## Homo sapiens HECTD2 – Probable E3 ubiquitin-protein ligase HECTD2 [Q5U5R9]

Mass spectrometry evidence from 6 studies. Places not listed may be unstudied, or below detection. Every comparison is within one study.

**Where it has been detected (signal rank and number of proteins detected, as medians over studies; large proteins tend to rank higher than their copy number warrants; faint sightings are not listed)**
  HCT116 cells; no. 6100 of 11000 (1 study)
  U2OS cells; no. 6000 of 8700 (1 study)

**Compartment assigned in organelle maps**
  cytosol; NCI-H2009 cells

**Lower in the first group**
  doxycycline-induced SPG7 E409Q vs uninduced (DMSO) — human HEK cells with inducible His-tagged SPG7 — 1.7× (n=5)
  day 7 of neuronal differentiation vs undifferentiated iPSCs — human KOLF2.1J iPSCs differentiated into neurons in culture — 1.9× (n=5)

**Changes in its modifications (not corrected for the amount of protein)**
  S67 phosphorylation (Q5U5R9): DYRK1A(WT)-SFB overexpression vs parental — human RPE-1 retinal pigment epithelial cells — 2.2× lower (n=4)
  S67 phosphorylation (Q5U5R9): kinase-dead DYRK1A(K188R)-SFB vs wild-type DYRK1A-SFB overexpression — human RPE-1 retinal pigment epithelial cells — 2.3× higher (n=4)